== Pseudomonas putida DUF2797 domain-containing protein (PP_2016) ==

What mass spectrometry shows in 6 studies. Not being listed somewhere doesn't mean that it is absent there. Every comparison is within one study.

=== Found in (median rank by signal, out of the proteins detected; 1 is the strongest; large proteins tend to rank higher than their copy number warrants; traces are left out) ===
* cultured cells: no. 1300 of 2100 (5 studies, 810 to 2300)

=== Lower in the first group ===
* Pseudomonas putida KT2440 engineered strain 2595; 24 h vs 8 h in deepwell plates: quantified only in deepwell 8 h (n=3)
* Pseudomonas putida KT2440 engineered strain 2595; 24 h vs 8 h in tubes: 3x (n=3)
* Pseudomonas putida KT2440 engineered strain 2595; 48 h vs 8 h in tubes: quantified only in tube 8 h (n=3)
* Pseudomonas putida KT2440 CRISPRi strains engineered for isoprenol production; CRISPRi PP_0751+PP_1317 vs control strain: 3.9x (n=3)
* Pseudomonas putida KT2440 CRISPRi strains engineered for isoprenol production; CRISPRi PP_0751+PP_2136 vs control strain: 2.3x (n=3)
* Pseudomonas putida KT2440 CRISPRi strains engineered for isoprenol production; CRISPRi PP_0812+PP_0813 vs control strain: 2.7x (n=3)
* Pseudomonas putida KT2440 CRISPRi strains engineered for isoprenol production; CRISPRi PP_0814+PP_0815+PP_1506 vs control strain: 3.8x (n=3)